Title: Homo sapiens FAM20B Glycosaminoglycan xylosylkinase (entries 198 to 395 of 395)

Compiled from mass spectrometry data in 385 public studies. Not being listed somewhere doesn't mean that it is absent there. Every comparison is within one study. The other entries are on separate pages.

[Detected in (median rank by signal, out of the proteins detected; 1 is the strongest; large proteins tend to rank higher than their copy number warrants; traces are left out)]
- Hep3B2.1-7 cells | no. 4200 of 6600 (1 study)
- SW620 cells | no. 4500 of 7300 (2 studies, 3900 to 5100)
- LNCaP AI cells | no. 4300 of 6700 (1 study)
- UT-7 cells | no. 4000 of 5900 (1 study)
- PANC-1 cells | no. 4500 of 7200 (2 studies, 3900 to 5000)
- iPSC-derived cardiac cells | no. 4400 of 6800 (1 study)
- MD55A3 cells | no. 4600 of 7700 (1 study)
- SKM-1 cells | no. 4100 of 6000 (1 study)
- Jurkat cells | no. 4600 of 7500 (6 studies, 2200 to 5600)
- cervical squamous cell carcinoma cells | no. 4200 of 6300 (1 study)
- cultured cancer cells | no. 4800 of 8300 (1 study)
- A549 cells | no. 4600 of 7400 (14 studies, middle half 3700 to 4900)
- embryonic stem cells | no. 4800 of 8300 (2 studies, 3600 to 6100)
- dermal microvascular endothelial cells | no. 4300 of 6500 (1 study)
- SET-2 cells | no. 4100 of 5900 (1 study)
- GSC456 glioblastoma stem cells | no. 4500 of 7000 (1 study)
- colorectal tumor | no. 4800 of 8000 (2 studies, 3500 to 6200)
- DLD-1 cells | no. 5200 of 9300 (2 studies, 4700 to 5600)
- OCI-AML2 cells | no. 4200 of 6100 (1 study)
- PC-3 cells | no. 4400 of 6600 (2 studies, 4300 to 4500)
- synovial membrane | no. 4500 of 7000 (1 study)
- MV4-11 cells | no. 4700 of 7400 (3 studies, 3900 to 5100)
- A431 cells | no. 4900 of 8000 (2 studies, 4600 to 5100)
- Huh7 cells (Homo sapiens with Severe acute respiratory syndrome coronavirus 2) | no. 4800 of 7600 (1 study)
- lung adenocarcinoma cells | no. 4600 of 7100 (2 studies, 3800 to 5500)
- NCI-H2030 cells | no. 4300 of 6200 (1 study)
- NALM-6 cells | no. 4900 of 8100 (1 study)
- HEK293T cells | no. 4700 of 7400 (11 studies, middle half 3900 to 5300)
- WM239A cells | no. 4600 of 7200 (1 study)
- EBC-1 cells | no. 4600 of 7100 (1 study)
- mobilized peripheral blood CD34+ cells | no. 5000 of 8300 (1 study)
- MEL202 R625G-DEG cells | no. 4900 of 7900 (1 study)
- HAP1 cells | no. 4700 of 7200 (5 studies, 3600 to 5600)
- NCI-H1568 cells | no. 4700 of 7200 (1 study)
- LS180 cells | no. 5800 of 11000 (1 study)
- GAMG cells | no. 4600 of 6600 (1 study)
- prefrontal cortex | no. 5200 of 8500 (1 study)
- kidney tubular epithelial cells | no. 5400 of 9200 (1 study)
- Caco-2 cells | no. 4800 of 7400 (1 study)
- SW1463 cells | no. 5300 of 8600 (1 study)
- SK-MEL-2 cells | no. 5100 of 8000 (1 study)
- iPSC-derived endothelial cells | no. 4700 of 6700 (1 study)
- Ewing sarcoma cells | no. 4900 of 7300 (1 study)
- gastric cancer cell lines | no. 5000 of 7500 (1 study)
- THP-1 macrophages (Homo sapiens with Vaccinia virus) | no. 4900 of 7200 (1 study)
- LM2 cells | no. 4900 of 7400 (1 study)
- Caco-2 cells (Homo sapiens with Severe acute respiratory syndrome coronavirus 2) | no. 4900 of 7400 (1 study)
- lentoid bodies | no. 5400 of 8700 (1 study)
- medulloblastoma | no. 5100 of 7700 (2 studies, 4900 to 5300)
- head and neck squamous cell carcinoma tumor | no. 5600 of 9200 (1 study)
- aortic endothelial cells | no. 5400 of 8600 (1 study)
- T-ALL cells | no. 5100 of 7500 (1 study)
- retinal pigment epithelium | no. 5000 of 7100 (1 study)
- 293T cells | no. 5100 of 7600 (1 study)
- LP-1 cells | no. 5300 of 8100 (1 study)
- ovarian tumor | no. 5600 of 8900 (1 study)
- medulloblastoma tumor | no. 5400 of 8300 (1 study)
- NCI-H1975 cells | no. 5300 of 7900 (1 study)
- colon organoids | no. 5100 of 7500 (1 study)
- 293T cells (Homo sapiens with Severe acute respiratory syndrome coronavirus 2) | no. 5200 of 7600 (1 study)
- pancreatic tumor | no. 5200 of 7600 (1 study)
- brain endothelial cells | no. 5500 of 8500 (1 study)
- blood outgrowth endothelial cells | no. 5500 of 8300 (1 study)
- kidney endothelial cells | no. 5500 of 8500 (1 study)
- PSN1 cells | no. 5700 of 8900 (1 study)
- lung endothelial cells | no. 5600 of 8500 (1 study)
- lung | no. 6000 of 9800 (2 studies, 5000 to 7000)
- foreskin fibroblasts | no. 5900 of 9000 (1 study)
- SNU-C5 cells (Homo sapiens with Escherichia coli) | no. 5900 of 9100 (1 study)
- MM.1S cells | no. 5700 of 8300 (1 study)
- OPM-2 cells | no. 5600 of 8100 (1 study)
- liver endothelial cells | no. 5700 of 8400 (1 study)
- KCNR cells | no. 6000 of 8700 (1 study)

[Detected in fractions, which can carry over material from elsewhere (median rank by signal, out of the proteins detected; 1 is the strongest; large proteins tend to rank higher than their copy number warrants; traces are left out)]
- A549 cells, early endosomes (Homo sapiens with Influenza A virus) | no. 510 of 7400 (1 study)
- SK-N-AS cells, plasma membrane | no. 640 of 4400 (1 study)
- K562 cells, mitochondria | no. 570 of 3100 (1 study)
- SHEP21N cells, membranes | no. 650 of 3200 (1 study)
- Kelly cells, plasma membrane | no. 680 of 3400 (1 study)
- ARPE-19 cells, early endosomes | no. 640 of 2600 (1 study)
- NLF cells, plasma membrane | no. 850 of 4300 (1 study)
- rhabdomyosarcoma cells, membranes | no. 760 of 3300 (1 study)
- neuroblastoma xenograft, plasma membrane | no. 900 of 4300 (1 study)
- HEK293T cells, REEP5-positive ER membrane vesicles | no. 840 of 3700 (1 study)
- IMR-5 cells, plasma membrane | no. 940 of 4500 (1 study)
- NB-EBC1 cells, plasma membrane | no. 1000 of 5000 (1 study)
- K562 cells, mitochondria insoluble fraction | no. 780 of 2700 (1 study)
- LS1034 cells, culture medium | no. 1200 of 5700 (1 study)
- NBL-S cells, plasma membrane | no. 1100 of 4800 (1 study)
- SK-N-BE(2)-C cells, plasma membrane | no. 1300 of 4900 (1 study)
- foreskin fibroblasts, nucleus | no. 1300 of 4500 (1 study)
- SH-SY5Y cells, plasma membrane | no. 1300 of 4600 (1 study)
- SW480 cells, culture medium | no. 1400 of 5100 (1 study)
- metastatic melanoma tissue, extracellular vesicles | no. 1600 of 6000 (1 study)
- A549 cells, late endosomes (Homo sapiens with Influenza A virus) | no. 2000 of 7200 (1 study)
- fibroblasts, organelles | no. 1900 of 6700 (1 study)

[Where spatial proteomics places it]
- golgi apparatus | Flp-In 293 cells, U2OS cells, liver, HEK293 cells, SGBS adipocytes, THP-1 cells
- Golgi apparatus | U2OS cells, THP-1 cells, iNeurons, CFBE41o- cells

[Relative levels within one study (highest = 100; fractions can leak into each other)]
- SH-4 cells 100, A375 cells 70, SK-MEL-1 cells 51, G-361 cells 46, down to SK-MEL-3 cells 29
- TT cells 100, SU.86.86 cells 67, COR-L24 cells 62, KYSE-270 cells 45
- SK-N-AS cells 100, HEK293T cells 39, CAL-33 cells 32, Jurkat cells 31
- HepG2 cells 100, SNU-182 cells 86, SNU-387 cells 85, Hep3B cells 67, down to HuH-1 cells 33
- HPAC cells 100, PANC-1 cells 29, AsPC-1 cells 20, MIA PaCa-2 cells 20, down to SW1990 cells 9
- HepG2 cells 100, SNU-182 cells 86, SNU-387 cells 84, Hep3B cells 67, down to HuH-1 cells 33
- K562 cells 100, MOLM-16 cells 53, NOMO-1 cells 46
- fractions of HEK293T cells: REEP5-positive ER membrane vesicles 100, microsomes 43, whole 20
- fractions of MDA-MB-231 cells: motile vesicles 100, large extracellular vesicles 38, blebbisomes 25, small extracellular vesicles 9

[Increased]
- human 22Rv1 prostate cancer cells; long-term zinc treatment vs untreated: 1.6-fold (n=3)
- human 22Rv1 prostate cancer cells vs human RWPE-1 benign prostate epithelial cells; 22Rv1 prostate cancer cells vs benign RWPE-1 cells, both in MEM: 1.7-fold (n=3)
- BRAF-inhibitor-resistant human A375R melanoma cells selected with PLX4032 vs human A375 melanoma cells; BRAF-inhibitor-resistant A375R vs parental A375, both DMSO-treated: 1.5-fold (n=4)
- human A549 lung adenocarcinoma cells pre-treated with interferon alpha; RTCB knockout vs non-targeting control, both pre-treated with interferon alpha: quantified only in RTCB KO (n=4)
- human ASC/TERT1 adipose-derived mesenchymal stem cells carrying an empty vector; osteogenic induction for 14 days vs growth medium (day 0), mock control cells: 1.6-fold (n=3)
- surgically resected breast tissue from patients with triple-negative breast cancer; triple-negative breast tumor vs matched adjacent non-tumor tissue: 1.9-fold (n=9)
- primary normal human bronchial epithelial cells (NHBE) grown in culture; SARS-CoV-2 infection vs mock, both vehicle-treated: 5.6-fold (n=6)
- 10-week cortical organoids differentiated from human induced pluripotent stem cells vs human induced pluripotent stem cells (UCLiOO017-A-1 line); cortical organoids (IDMA medium) vs undifferentiated iPSCs: 2.5-fold (n=3)
- 10-week cortical organoids differentiated from human induced pluripotent stem cells vs human induced pluripotent stem cells (UCLiOO017-A-1 line); cortical organoids (BrainPhys medium) vs undifferentiated iPSCs: 2.5-fold (n=3)
- embryoid bodies differentiated from human hi12 iPSCs vs human hi12 induced pluripotent stem cells; embryoid bodies vs iPSCs: 1.5-fold (n=3)
- human HEK293T cells; chronic heat stress 39 °C for 4 days vs 37 °C, wild type: 1.6-fold (n=3)
- human HMC3 microglial cells; Torin2 (24 h) vs DMSO: 1.6-fold (n=3)
- secreted proteins in serum-free conditioned medium of human HS-5 bone marrow stromal cells; LYN knockout vs wild type: quantified only in LYN KO (n=3)
- induced hepatocytes differentiated from human iPSCs in culture vs human induced pluripotent stem cells; induced hepatocytes vs iPSCs, both control: 1.8-fold (n=5)
- H9 human embryonic stem cells differentiating into induced neurons by NGN2 induction; day 2 vs day 0 of neuronal differentiation: 1.5-fold (n=2)
- H9 human embryonic stem cells differentiating into induced neurons by NGN2 induction; day 4 vs day 0 of neuronal differentiation: 1.9-fold (n=2)
- H9 human embryonic stem cells differentiating into induced neurons by NGN2 induction; day 6 vs day 0 of neuronal differentiation: 2-fold (n=2)
- H9 human embryonic stem cells differentiating into induced neurons by NGN2 induction; day 8 vs day 0 of neuronal differentiation: 2-fold (n=2); this study has 3 more such comparisons
- human H9 embryonic stem cell-derived induced neurons at day 20 of differentiation; ATG12 knockout vs wild type: 1.4-fold (n=4)
- human iPSC-derived cortical neurons; HTT antisense oligonucleotide vs non-targeting control antisense oligonucleotide: 3.2-fold (n=5)
- human induced pluripotent stem cells differentiated into keratinocytes in culture; day 17 of differentiation vs day 0: 1.6-fold (n=5)
- human KOLF2.1J iPSCs differentiated into neurons in culture; day 3 of neuronal differentiation vs undifferentiated iPSCs: 2-fold (n=5)
- human KOLF2.1J iPSCs differentiated into neurons in culture; day 7 of neuronal differentiation vs undifferentiated iPSCs: 1.7-fold (n=5)
- human KOLF2.1J iPSCs differentiated into neurons in culture; day 21 of neuronal differentiation vs undifferentiated iPSCs: 1.7-fold (n=5)
- human KOLF2.1J iPSCs differentiated into neurons in culture; day 28 of neuronal differentiation vs undifferentiated iPSCs: 1.6-fold (n=5)
- human Ff-I01 iPSCs differentiated into hepatocyte-like cells in 2D culture; day 11 of differentiation vs day 0 iPSCs: 1.4-fold (n=3)
- human Ff-I01 iPSCs differentiated into hepatocyte-like cells in 2D culture; day 13 of differentiation vs day 0 iPSCs: 2.1-fold (n=3)
- human Ff-I01 iPSCs differentiated into hepatocyte-like cells in 2D culture; day 17 of differentiation vs day 0 iPSCs: 3.9-fold (n=2)
- human Ff-I01 iPSCs differentiated into hepatocyte-like cells in 2D culture; day 21 of differentiation vs day 0 iPSCs: 2.6-fold (n=3)
- human K562 cells with SNORD98 gene inactivated; PMA vs untreated, in SNORD98-inactivated cells: 1.6-fold (n=4)
- human K562 cells with SNORD91A gene inactivated; PMA vs untreated, in SNORD91A-inactivated cells: 2-fold (n=4)
- lysosomes isolated by Lyso-IP from human K562 CRISPRi cells (total lysosomal extract); ATP6V1E1 knockdown vs non-targeting control: 1.6-fold (n=3)
- human K562 chronic myeloid leukemia cells and their imatinib-resistant derivative ImR; imatinib-resistant ImR vs parental K562, both drug-free: 1.7-fold (n=4)
- immortalized human KM155C25 skeletal muscle satellite cells; differentiation day 3 (72 h) vs proliferating myoblasts (day -1): 2.3-fold (n=3)
- immortalized human KM155C25 skeletal muscle satellite cells; differentiation day 4 (96 h) vs proliferating myoblasts (day -1): 2.9-fold (n=3)
- liver tissue from patients with hepatocellular carcinoma; hepatocellular carcinoma tumor vs adjacent non-tumor tissue: 2.7-fold (n=124)
- human LNCaP cells; compound T (48 h) vs DMSO: 1.7-fold (n=3)
- human MIA PaCa-2 pancreatic cancer cells; hydroxychloroquine vs water control: quantified only in HCQ (n=3)
- primary human myotubes differentiated in culture from skeletal muscle myoblasts in serum-free medium; IGF1 supplementation vs none, day 3 of differentiation: 2.5-fold (n=4)
- human OCI-Ly18 diffuse large B cell lymphoma cells; DOT1L inhibitor plus EZH2 inhibitor vs DMSO: 1.5-fold (n=4)
- human PaTu-8902 pancreatic cancer cells; 500 nM brequinar (7 days) vs DMSO: 1.4-fold (n=3)
- human SH-SY5Y neuroblastoma cells; retinoic acid in 10% FBS for 6 days vs undifferentiated: 3.1-fold (n=3)
- human SU-DHL-6 diffuse large B cell lymphoma cells; DOT1L inhibitor plus EZH2 inhibitor vs DMSO: 1.6-fold (n=4)
- human SW1222 colorectal cancer cells; hypoxia vs normoxia, both at pH 6.4: 1.5-fold (n=3)
- PMA-differentiated human THP-1 macrophages; MVA infection (12 h) vs mock-infected (12 h): 1.4-fold (n=2)

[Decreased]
- cultured human cells; covalent PIN1 inhibitor CL41 vs DMSO: 1.4-fold (n=2)
- cultured human cells; covalent PIN1 inhibitor CL71 vs DMSO: 1.3-fold (n=2)
- normal human dermal fibroblasts cultured in vitro; conversion into adipocyte-like cells vs non-converted fibroblasts: 9.5-fold (n=6)
- conditioned medium of human DiFi colorectal cancer cells; 3D bioreactor vs 2D plate culture, supermeres: quantified only in Supermere 2D (n=3)
- human HT-29 colorectal adenocarcinoma cells; 25 µM mitragynine (24 h) vs DMSO vehicle: quantified only in vehicle control (n=5)
- human HT-29 colorectal adenocarcinoma cells; 50 µM mitragynine (24 h) vs DMSO vehicle: quantified only in vehicle control (n=5)
- human MCF7 breast cancer cells; STARD7 shRNA knockdown vs control shRNA: 1.8-fold (n=3)
- serum-free culture medium of human MDA-MB-231 breast cancer cells; palbociclib (7 days) vs DMSO: 1.4-fold (n=3)
- human MDA-MB-231 triple-negative breast cancer cells; TR-57 (150 nM, 48 h) vs DMSO vehicle: 1.6-fold (n=11)
- human MKL-1 Merkel cell carcinoma cells; TA shRNA knockdown vs wild type (10 days): 1.8-fold (n=3)
- human ReNcell neural stem cells differentiated into neurons; day 8 vs day 0 of neuronal induction, 2D culture: 1.4-fold (n=2)
- human ReNcell neural stem cells differentiated into neurons; day 18 vs day 0 of neuronal induction, 2D culture: 1.5-fold (n=2)
- human ReNcell neural stem cells differentiated into neurons; day 3 vs day 0 of neuronal induction, 3D culture: 1.7-fold (n=2)
- human SUM159 breast cancer cells; MZ1-resistant vs parental: 1.5-fold (n=4)
- human U251 glioblastoma cells under continuous temozolomide treatment; temozolomide for 3 days vs untreated: 1.5-fold (n=5)
- human U251 glioblastoma cells under continuous temozolomide treatment; temozolomide for 6 days vs untreated: 1.6-fold (n=5)
- chromatin fraction of human U2OS cells; H2O2 (5 min) vs untreated: 1.9-fold (n=4)
- chromatin fraction of human U2OS cells; H2O2 (20 min) vs untreated: 2.1-fold (n=4)
- chromatin fraction of human U2OS cells; H2O2 (60 min) vs untreated: 2.4-fold (n=4)
- human WaGa Merkel cell carcinoma cells; TA shRNA knockdown vs no knockdown, both with doxycycline for 9 days: 1.6-fold (n=3)
- human WaGa Merkel cell carcinoma cells; TA shRNA knockdown vs wild type (10 days): 1.8-fold (n=3)

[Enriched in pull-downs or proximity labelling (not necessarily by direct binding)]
- lysosome immunoprecipitates (LysoIP, HA-tagged) from patient-derived glioblastoma stem-like cells vs FLAG-tag control immunoprecipitates from patient-derived glioblastoma stem-like cells; HA lysosome IP vs FLAG control IP, both mepazine-treated: quantified only in HA mepazine (n=4)
- anti-FLAG pull-downs from human Flp-In T-REx HEK293 cells inducibly expressing V5-FLAG-tagged GCase or empty vector; wild-type GCase pull-down vs empty vector control: 5.1-fold (n=2)
- anti-FLAG pull-downs from human Flp-In T-REx HEK293 cells inducibly expressing V5-FLAG-tagged GCase or empty vector; E326K GCase pull-down vs empty vector control: 4.9-fold (n=2)
- anti-FLAG pull-downs from human Flp-In T-REx HEK293 cells inducibly expressing V5-FLAG-tagged GCase or empty vector; L444P GCase pull-down vs empty vector control: 4.8-fold (n=2)
- StrepTactin pull-downs from doxycycline-induced human HEK 293 cells overexpressing a Strep-HA-tagged bait; SLC4A2 pull-down vs GFP alone: quantified only in SLC4A2 (n=2)
- StrepTactin pull-downs from doxycycline-induced human HEK 293 cells overexpressing a Strep-HA-tagged bait; SLC4A4 pull-down vs GFP alone: quantified only in SLC4A4 (n=2)
- lysosome immunoprecipitations from human 293T cells expressing tagged TMEM192; TMEM192-3xHA vs TMEM192-2xFLAG IP, in parental cells: 5.6-fold (n=4)
- lysosome immunoprecipitations from human 293T cells expressing tagged TMEM192; TMEM192-3xHA vs TMEM192-2xFLAG IP, in TECPR2 mutant cells: 3.8-fold (n=4)
- anti-GFP BiCAP pull-downs from human HEK293T cells co-expressing V1 and V2 constructs; FAM134B BiCAP pull-down vs control vector pull-down, both with Torin 1: quantified only in FAM134B Torin (n=3)
- streptavidin pull-downs of biotinylated proteins from human HEK293T cells transiently expressing APEX2 fusion proteins; GPER1-APEX2 proximity labelling vs APEX2-NES control: quantified only in GPER1-APEX2 (n=3)
- streptavidin pull-downs of biotinylated proteins from human HEK293T cells transiently expressing APEX2 fusion proteins; GPER1-APEX2 with estradiol vs APEX2-NES control: quantified only in GPER1-APEX2 + E2 (n=3)

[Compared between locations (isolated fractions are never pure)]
- Homo sapiens A549 cells; late vs early endosomes, infected without amphotericin B: 5.3-fold lower (n=3)
- Homo sapiens CD4+ T cells; membrane/organelle fraction vs cytosol, resting cells: 3.5-fold higher (n=3)
- cortical brain tissue of healthy adult humans; isolated cerebral vessels vs bulk cortical tissue: 5.2-fold higher (n=4)
- conditioned medium of human DiFi colorectal cancer cells; supermeres vs extracellular vesicle pellet, 2D culture: quantified only in Supermere 2D (n=3)
- Homo sapiens foreskin fibroblasts; nuclear vs cytoplasmic fraction, mock-infected: 4-fold higher (n=3)
- human HEK293T cells expressing cleavable epitope-tagged REEP5; microsomes vs cell lysate: 1.8-fold higher (n=3)
- Homo sapiens; HepG2 cells vs PH5CH hepatocytes: 1.8-fold higher (n=3)
- Homo sapiens; KURAMOCHI vs OVSAHO cells: 1.8-fold higher (n=6)
- Homo sapiens; KURAMOCHI vs CAOV3 cells: 2.1-fold higher (n=6)
- extracellular vesicles from human MDA-MB-231 breast cancer cells; MoVes vs small EVs: 11-fold higher (n=3)
- Homo sapiens; islets vs exocrine tissue, non-pregnant: 1.7-fold higher (n=6)

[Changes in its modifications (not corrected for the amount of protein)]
- Y138 phosphotyrosine (O75063): washed blood platelets from healthy adult volunteers; CRP-XL (10 µg/ml, 5 min) vs resting: 2.8-fold lower (n=5)
- Y138 phosphorylation (O75063): human K562 chronic myeloid leukemia cells and their imatinib-resistant derivative ImR; imatinib vs untreated in K562: 1.7-fold higher (n=4)
- Y138 tyrosine phosphorylation (O75063): human TMD8 B-cell lymphoma cells; CSK inhibitor (15 min) vs DMSO: 1.8-fold lower (n=3)
- Y138 tyrosine phosphorylation (O75063): human TMD8 B-cell lymphoma cells; CSK inhibitor (120 min) vs DMSO: 2.1-fold lower (n=3)